Title: O-Methylcatechol sulfate

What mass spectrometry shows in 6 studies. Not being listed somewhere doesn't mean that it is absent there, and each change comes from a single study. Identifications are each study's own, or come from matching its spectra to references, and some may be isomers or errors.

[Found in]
* blood plasma (Homo sapiens)	3 studies
* blood serum (Homo sapiens)	2 studies
* urine (Homo sapiens)	1 study
* blood serum (Mus musculus)	1 study

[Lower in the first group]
* serum of adult male C57BL/6J mice | ozone vs air exposure, both on normal drinking water | 6-fold (n=8)
* serum of adult male C57BL/6J mice | antibiotic cocktail vs normal drinking water, both exposed to air | 2.4-fold (n=7)